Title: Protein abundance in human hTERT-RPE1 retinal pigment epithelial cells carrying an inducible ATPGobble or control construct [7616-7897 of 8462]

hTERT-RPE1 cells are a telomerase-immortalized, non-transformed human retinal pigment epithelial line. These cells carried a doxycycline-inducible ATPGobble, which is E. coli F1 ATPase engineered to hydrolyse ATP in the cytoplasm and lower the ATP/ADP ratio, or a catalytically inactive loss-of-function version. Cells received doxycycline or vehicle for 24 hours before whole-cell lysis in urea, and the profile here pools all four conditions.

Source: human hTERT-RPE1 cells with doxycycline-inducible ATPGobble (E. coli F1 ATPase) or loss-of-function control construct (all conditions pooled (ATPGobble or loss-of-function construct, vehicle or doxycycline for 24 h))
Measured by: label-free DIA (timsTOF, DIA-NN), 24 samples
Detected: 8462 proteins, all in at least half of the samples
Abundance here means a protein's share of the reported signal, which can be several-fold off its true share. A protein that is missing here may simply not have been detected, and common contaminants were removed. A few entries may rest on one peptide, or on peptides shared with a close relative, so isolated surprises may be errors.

rank	gene	abundance (ppm)	found in
7616	PCNX3	3.5	24/24
7617	ADARB1	3.5	23/24
7618	TRAK2	3.5	24/24
7619	ADAT3	3.5	24/24
7620	GALC	3.5	14/24
7621	ING2	3.5	23/24
7622	CNEP1R1	3.5	24/24
7623	METTL22	3.5	20/24
7624	RAP2A	3.5	24/24
7625	PANK1	3.5	23/24
7626	RILPL2	3.5	22/24
7627	COA1	3.5	23/24
7628	DGAT1	3.5	23/24
7629	NPR3	3.5	18/24
7630	TNRC18	3.5	22/24
7631	NFKBIL1	3.5	21/24
7632	CNTNAP3	3.5	20/24
7633	MAP4K2	3.5	23/24
7634	TPGS2	3.4	21/24
7635	SNAPC4	3.4	24/24
7636	NDFIP2	3.4	17/24
7637	FAM241B	3.4	16/24
7638	CARD8	3.4	21/24
7639	SLC8A1	3.4	21/24
7640	KIF5C	3.4	21/24
7641	OSMR	3.4	24/24
7642	TRIM36	3.4	24/24
7643	ACAD10	3.4	23/24
7644	PUS10	3.4	24/24
7645	DGKE	3.4	24/24
7646	BTN3A3	3.4	23/24
7647	CPEB2	3.4	24/24
7648	BBIP1	3.4	14/24
7649	MLXIP	3.4	22/24
7650	TTC33	3.4	24/24
7651	PIK3R3	3.4	23/24
7652	DPH3	3.4	24/24
7653	HIF1A	3.4	21/24
7654	GANC	3.4	23/24
7655	PARD3B	3.4	23/24
7656	SGO1	3.4	23/24
7657	MGAT5	3.4	22/24
7658	CEP89	3.4	23/24
7659	PRR3	3.4	24/24
7660	OGFOD2	3.4	23/24
7661	RPIA	3.4	24/24
7662	EEF1AKMT4	3.4	19/24
7663	JADE3	3.3	24/24
7664	PHF2	3.3	24/24
7665	CENPT	3.3	22/24
7666	CCDC174	3.3	23/24
7667	SUV39H1	3.3	22/24
7668	MCEE	3.3	23/24
7669	STN1	3.3	23/24
7670	IGF1	3.3	22/24
7671	USP12	3.3	22/24
7672	FZD1	3.3	23/24
7673	TROAP	3.3	22/24
7674	PPTC7	3.3	23/24
7675	ACOT11	3.3	21/24
7676	POLM	3.3	20/24
7677	HDHD3	3.3	23/24
7678	RGMB	3.3	20/24
7679	NPRL2	3.3	13/24
7680	SLC7A6	3.3	21/24
7681	TEAD2	3.3	17/24
7682	NIN	3.3	22/24
7683	STXBP6	3.3	21/24
7684	PCNX1	3.3	15/24
7685	SECISBP2	3.3	23/24
7686	MIS18A	3.3	24/24
7687	SCAPER	3.3	20/24
7688	ZBTB1	3.3	22/24
7689	TMEM231	3.3	21/24
7690	UBXN2B	3.3	22/24
7691	TP53	3.3	21/24
7692	PIGQ	3.3	24/24
7693	BCL3	3.3	16/24
7694	TRIM14	3.3	23/24
7695	NUPR1	3.3	18/24
7696	JOSD2	3.2	20/24
7697	NAB1	3.2	23/24
7698	HOMEZ	3.2	21/24
7699	MAP9	3.2	23/24
7700	BTBD1	3.2	23/24
7701	DHDDS	3.2	21/24
7702	GRPEL2	3.2	20/24
7703	SLC25A36	3.2	17/24
7704	RPUSD1	3.2	20/24
7705	NR1H2	3.2	23/24
7706	TEDC1	3.2	20/24
7707	PLEKHN1	3.2	23/24
7708	HDAC10	3.2	23/24
7709	RFX3	3.2	21/24
7710	VCPKMT	3.2	21/24
7711	OSBPL5	3.2	24/24
7712	LETM2	3.2	18/24
7713	PRKD3	3.2	22/24
7714	SDHC	3.2	18/24
7715	POP5	3.2	23/24
7716	AXIN1	3.2	18/24
7717	SSBP3	3.2	20/24
7718	CCDC149	3.2	22/24
7719	MAF1	3.2	22/24
7720	GKAP1	3.2	22/24
7721	SLC39A11	3.2	18/24
7722	FGD6	3.2	23/24
7723	IFT43	3.2	22/24
7724	EXTL3	3.2	16/24
7725	FHOD3	3.2	22/24
7726	MEX3A	3.2	24/24
7727	PLEKHB2	3.2	23/24
7728	CSPP1	3.2	21/24
7729	SLC35F2	3.1	15/24
7730	ALG3	3.1	23/24
7731	NUS1	3.1	21/24
7732	PAG1	3.1	23/24
7733	KLHDC10	3.1	24/24
7734	BCOR	3.1	23/24
7735	AREL1	3.1	23/24
7736	MIER2	3.1	19/24
7737	MEGF8	3.1	19/24
7738	CCDC77	3.1	20/24
7739	SHBG	3.1	20/24
7740	SIRPB1	3.1	14/24
7741	CDT1	3.1	17/24
7742	CA9	3.1	15/24
7743	FOXRED2	3.1	17/24
7744	BTG3	3.1	20/24
7745	SRPX	3.1	22/24
7746	EURL	3.1	21/24
7747	CBY1	3.1	17/24
7748	LEPROT	3.1	23/24
7749	ICE1	3.1	16/24
7750	GPR143	3.1	22/24
7751	SIMC1	3	18/24
7752	LRP12	3	23/24
7753	ADPRM	3	23/24
7754	UBTD2	3	20/24
7755	ENPP4	3	22/24
7756	KLHL4	3	19/24
7757	SLC39A7	3	21/24
7758	SNAPC2	3	18/24
7759	UBXN2A	3	24/24
7760	LMO4	3	23/24
7761	PTPN13	3	22/24
7762	NOTCH1	3	24/24
7763	MIGA1	3	22/24
7764	PPP1R3G	3	19/24
7765	PLEKHJ1	3	22/24
7766	RETREG1	3	22/24
7767	SGSH	3	17/24
7768	FIZ1	3	17/24
7769	ZNF410	3	20/24
7770	PPP1R35	3	24/24
7771	MIGA2	3	22/24
7772	SIAH1	3	16/24
7773	TNRC6C	3	23/24
7774	CREB3L1	3	22/24
7775	FMC1	3	22/24
7776	SESN1	3	18/24
7777	MTLN	3	12/24
7778	RMND5B	3	17/24
7779	FAM210A	3	21/24
7780	ZFR2	3	19/24
7781	GALNT16	3	22/24
7782	CDH10	3	22/24
7783	ZDHHC7	2.9	24/24
7784	RHBDF1	2.9	19/24
7785	PTGFRN	2.9	14/24
7786	AMACR	2.9	22/24
7787	CNOT6	2.9	22/24
7788	HERPUD2	2.9	22/24
7789	STARD3	2.9	24/24
7790	CTSO	2.9	23/24
7791	POMT2	2.9	23/24
7792	MTRF1L	2.9	23/24
7793	TGFBR2	2.9	16/24
7794	LMTK2	2.9	22/24
7795	DENND3	2.9	23/24
7796	TIMM17A	2.9	24/24
7797	ZDHHC8	2.9	23/24
7798	CTSV	2.9	20/24
7799	EFHC1	2.9	19/24
7800	SEMA3A	2.9	22/24
7801	NDUFA1	2.9	14/24
7802	MTFMT	2.9	22/24
7803	SAMD9L	2.9	23/24
7804	KIAA0586	2.9	24/24
7805	MCRS1	2.9	24/24
7806	RCBTB1	2.9	23/24
7807	DCAF4	2.9	15/24
7808	TMEM132A	2.9	19/24
7809	CCN3	2.8	19/24
7810	MTFR2	2.8	21/24
7811	ADAMTS15	2.8	21/24
7812	ZFP64	2.8	18/24
7813	EMP3	2.8	23/24
7814	F13B	2.8	13/24
7815	FAM219B	2.8	24/24
7816	FASTKD3	2.8	18/24
7817	CCHCR1	2.8	23/24
7818	NEK3	2.8	22/24
7819	TICAM1	2.8	24/24
7820	MYORG	2.8	20/24
7821	CEMIP	2.8	20/24
7822	MFSD3	2.8	15/24
7823	CDC42SE1	2.8	19/24
7824	FLVCR1	2.8	21/24
7825	PRG4	2.8	21/24
7826	COQ8A	2.8	21/24
7827	SETX	2.8	21/24
7828	FBXO46	2.8	21/24
7829	IFIT2	2.8	24/24
7830	PPIP5K1	2.8	21/24
7831	PGPEP1	2.8	24/24
7832	GSTM4	2.8	18/24
7833	ZDHHC12	2.8	21/24
7834	COL5A1	2.7	19/24
7835	ATAD3C	2.7	13/24
7836	ENGASE	2.7	23/24
7837	ADGRG1	2.7	23/24
7838	ATF6B	2.7	20/24
7839	DENND11	2.7	18/24
7840	ZCCHC9	2.7	22/24
7841	EZH1	2.7	20/24
7842	ARHGEF16	2.7	21/24
7843	PRMT2	2.7	18/24
7844	HERPUD1	2.7	18/24
7845	CCDC82	2.7	23/24
7846	DMWD	2.7	18/24
7847	EIF2AK1	2.7	22/24
7848	USP6NL	2.7	22/24
7849	MTF1	2.7	21/24
7850	KAT5	2.7	22/24
7851	ZDHHC18	2.7	24/24
7852	FAAP20	2.7	21/24
7853	C2CD3	2.7	23/24
7854	MUTYH	2.7	16/24
7855	ATP11A	2.7	22/24
7856	ANAPC11	2.7	22/24
7857	INSR	2.7	22/24
7858	DUSP1	2.7	21/24
7859	CCDC126	2.7	23/24
7860	LRP8	2.7	21/24
7861	CDPF1	2.7	22/24
7862	DNAL4	2.7	17/24
7863	CEP63	2.7	24/24
7864	ELOVL6	2.7	20/24
7865	ZNF668	2.7	18/24
7866	ARHGDIB	2.7	20/24
7867	GTF2H2C	2.7	21/24
7868	SFXN4	2.7	21/24
7869	KAT14	2.7	20/24
7870	USP35	2.7	23/24
7871	GRB14	2.7	21/24
7872	TRAPPC14	2.7	22/24
7873	CES2	2.7	19/24
7874	GMCL1	2.7	20/24
7875	LPIN3	2.7	18/24
7876	MIER3	2.7	22/24
7877	ATP9A	2.7	24/24
7878	PLA2G2D	2.6	24/24
7879	MT1H	2.6	22/24
7880	COX16	2.6	22/24
7881	TNFRSF1A	2.6	20/24
7882	PRR16	2.6	23/24
7883	RFFL	2.6	24/24
7884	SUV39H2	2.6	24/24
7885	BRWD1	2.6	19/24
7886	NEDD9	2.6	13/24
7887	ARHGEF26	2.6	20/24
7888	FASTK	2.6	16/24
7889	L3MBTL2	2.6	20/24
7890	HERC3	2.6	15/24
7891	SNRK	2.6	19/24
7892	TTC14	2.6	20/24
7893	TCHP	2.6	18/24
7894	LNX2	2.6	21/24
7895	SCMH1	2.6	19/24
7896	PLEKHA8	2.6	19/24
7897	PHLPP2	2.6	19/24